== Complex I-SGDH (NDUFB5) in Gallus gallus [Q5ZK61] ==

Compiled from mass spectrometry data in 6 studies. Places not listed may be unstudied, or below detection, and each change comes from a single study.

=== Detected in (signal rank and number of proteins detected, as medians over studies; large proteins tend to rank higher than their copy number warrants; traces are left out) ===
  midbrain | rank 260 of 5800 (1 study)
  liver | rank 380 of 5300 (1 study)
  chondrogenic micromass culture | rank 680 of 5900 (1 study)
  brain | rank 1200 of 6300 (1 study)
  DT40 cells | rank 2400 of 6100 (1 study)

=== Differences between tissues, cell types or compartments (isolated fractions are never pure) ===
  migrasomes (trypsin) vs cell body — Gallus gallus embryo cells — 2.3-fold higher (n=2)